Title: RASGRP4 – RAS guanyl-releasing protein 4 in Homo sapiens

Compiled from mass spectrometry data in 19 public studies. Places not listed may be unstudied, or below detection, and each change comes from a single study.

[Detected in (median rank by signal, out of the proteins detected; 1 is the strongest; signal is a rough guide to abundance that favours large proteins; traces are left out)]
blood neutrophils [#1400 of 3900 (8 studies, middle half 1200 to 1800)]
neutrophils [#1600 of 3200 (3 studies, 1300 to 1700)]
low-density neutrophils [#2100 of 3100 (1 study)]
intermediate monocytes [#2800 of 4100 (1 study)]
TEX cells [#3800 of 6800 (1 study)]
leukemic stem/progenitor cells [#5200 of 7800 (1 study)]

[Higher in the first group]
doxycycline-induced EWSR1-FLI1 knockdown vs untreated — human RD-ES Ewing sarcoma cells with doxycycline-inducible EWSR1-FLI1 shRNA — 1.6× (n=3)
DON plus prostratin vs untreated — human U1 promonocytic cells latently infected with HIV-1 — 1.6× (n=3)

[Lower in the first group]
large cell neuroendocrine carcinoma vs adenocarcinoma — early-stage non-small cell lung cancer tumours — 1.3× (n=10)
M1 polarization (LPS + IFN-gamma) vs M2 polarization (IL-4 + IL-13) — in vitro polarized macrophages derived from blood monocytes of healthy donors — 1.9× (n=3)

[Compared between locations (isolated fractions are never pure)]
low-density vs normal-density neutrophils, both from G-CSF-treated donors — Homo sapiens — 4.8× lower (n=6)

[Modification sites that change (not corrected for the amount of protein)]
S183 phosphorylation (Q8TDF6): SCF (8 min) vs untreated — human skin-derived mast cells cultured from skin — 3.2× lower (n=3)